# dct-18 DAF-16/FOXO Controlled, germline Tumor affecting, Caenorhabditis elegans

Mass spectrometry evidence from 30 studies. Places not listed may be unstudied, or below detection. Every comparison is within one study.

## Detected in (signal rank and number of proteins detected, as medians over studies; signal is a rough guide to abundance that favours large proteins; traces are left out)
- intestine | rank 87 of 2100 (1 study)
- adult worm | rank 190 of 2100 (1 study)
- larva | rank 270 of 3300 (1 study)
- whole body | rank 310 of 3300 (8 studies, middle half 240 to 520)
- L4 larva | rank 240 of 1700 (1 study)
- young adult | rank 440 of 4900 (3 studies, 170 to 950)
- whole animal | rank 450 of 4300 (5 studies, 160 to 590)
- whole organism | rank 500 of 4100 (6 studies, 290 to 1100)
- gonad | rank 500 of 2500 (1 study)
- dauer larva | rank 570 of 3100 (1 study)
- whole worm | rank 550 of 1400 (1 study)

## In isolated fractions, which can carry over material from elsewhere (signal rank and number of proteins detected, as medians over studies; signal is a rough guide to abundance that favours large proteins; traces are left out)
- whole-animal lysate, soluble fraction | rank 560 of 4000 (1 study)

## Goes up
- L3 larvae (exiting dauer) vs dauer larvae [whole daf-2(e1370) mutant Caenorhabditis elegans larvae]: 3.2-fold (n=3)
- daf-2(e1370) vs wild type, both at day 15 of adulthood [whole adult C. elegans worms]: 2.1-fold (n=4)

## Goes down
- adult day 10 vs adult day 1 [single whole adult Caenorhabditis elegans worms]: 14-fold (n=10)
- adult day 5 vs adult day 1 [single whole adult Caenorhabditis elegans worms]: 1.7-fold (n=11)
- adult day 10 vs adult day 5 [single whole adult Caenorhabditis elegans worms]: 8.3-fold (n=10)
- day 6 vs day 0, wild type [insoluble protein aggregates from Caenorhabditis elegans]: 5.9-fold (n=3)
- day 15 vs day 1 of adulthood, wild type [whole adult C. elegans worms]: 3.5-fold (n=4)
- adult day 12 vs adult day 2, both control RNAi [whole adult Caenorhabditis elegans worms fed E. coli HT115]: 3.4-fold (n=5)
- 200 µg/mL silica nanoparticles vs water mock control [whole 4-day-old adult Caenorhabditis elegans EG1285 unc-47p::GFP GABAergic reporter worms]: 1.9-fold (n=6)

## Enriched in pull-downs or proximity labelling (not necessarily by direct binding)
- GCN-1 pull-down vs N2 control [GFP-Trap pull-downs from Caenorhabditis elegans]: quantified only in GCN-1 IP (n=3)
- SUTU-7::TurboID pull-down vs rab-3 promoter TurboID control pull-down [streptavidin pull-downs from whole-worm lysates of Caenorhabditis elegans]: 9200-fold (n=3)

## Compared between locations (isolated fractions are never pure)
- gonad vs intestine, single-worm tissue [Caenorhabditis elegans]: 11-fold lower (n=6)
- gonad vs intestine, tissue pooled from five worms [Caenorhabditis elegans]: 14-fold lower (n=4)
- gonad vs intestine [Caenorhabditis elegans]: 12-fold lower (n=3)